# dCas9-GFP pull-down of telomeric chromatin in human U2OS cells

U2OS cells expressed a catalytically dead Cas9 fused to GFP (dCas9-GFP), guided either to telomeric TTAGGG repeats by a telomere-targeting sgRNA or to nowhere in the human genome by an sgRNA against the yeast GAL4 sequence. After crosslinking, dCas9-GFP was pulled down with GFP-binding beads, and proteins co-purifying with telomere-bound dCas9 were compared with the non-targeted control.

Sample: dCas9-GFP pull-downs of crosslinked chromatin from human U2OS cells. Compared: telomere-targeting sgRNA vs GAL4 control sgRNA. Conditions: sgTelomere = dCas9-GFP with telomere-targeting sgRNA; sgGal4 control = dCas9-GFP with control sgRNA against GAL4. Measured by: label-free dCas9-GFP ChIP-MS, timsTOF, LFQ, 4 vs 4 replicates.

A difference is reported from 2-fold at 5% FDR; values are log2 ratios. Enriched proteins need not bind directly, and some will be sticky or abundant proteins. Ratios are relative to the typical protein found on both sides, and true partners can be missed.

Of 1800 proteins tested, 7 were enriched.

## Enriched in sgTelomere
- POT1: +11.0, 4/4 agree
- TERF2: +8.4, 4/4 agree
- TINF2: +6.6, 4/4 agree
- ERCC4: +1.7, 4/4 agree
- CHORDC1: +1.2, 4/4 agree
- ORC1: +1.2, 4/4 agree

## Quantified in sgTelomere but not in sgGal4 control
- ACD: 4/4 replicates

The most strongly enriched proteins at telomere-bound dCas9 are the shelterin subunits POT1, TRF2, TIN2 and TPP1 (ACD), with smaller rises in proteins such as XPF (ERCC4). Most other proteins did not differ, as both pull-downs share the same dCas9-GFP bait.